**Vacuolar protein sorting-associated protein VTA1 homolog (Vta1), Drosophila melanogaster [Q9W0B3]**

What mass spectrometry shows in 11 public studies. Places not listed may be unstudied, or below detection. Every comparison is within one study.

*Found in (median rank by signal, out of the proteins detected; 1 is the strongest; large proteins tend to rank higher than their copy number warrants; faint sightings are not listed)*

* S2R+ cells — no. 510 of 4200 (1 study)
* S2 cells (Drosophila melanogaster with Cricket paralysis virus) — no. 840 of 1400 (1 study)
* S2 cells — no. 880 of 1400 (1 study)
* embryo — no. 980 of 1600 (1 study)
* head — no. 1900 of 5300 (3 studies, 1400 to 2800)
* testis — no. 2400 of 5700 (1 study)
* prepupa — no. 2700 of 6900 (1 study)

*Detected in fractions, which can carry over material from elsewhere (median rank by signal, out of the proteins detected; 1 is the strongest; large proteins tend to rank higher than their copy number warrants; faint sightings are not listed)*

* L2-4 cells, cytoplasm — no. 830 of 3300 (1 study)

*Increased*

* indirect flight muscles of adult Drosophila melanogaster | salm knockdown vs wild type | 1.8-fold (n=2)

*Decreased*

* whole third instar Drosophila melanogaster larvae | heterozygous atg2 mutation vs mtDNA mutator alone | 1.6-fold (n=4)
* whole third instar Drosophila melanogaster larvae | heterozygous dilp1 mutation vs mtDNA mutator alone | 1.6-fold (n=4)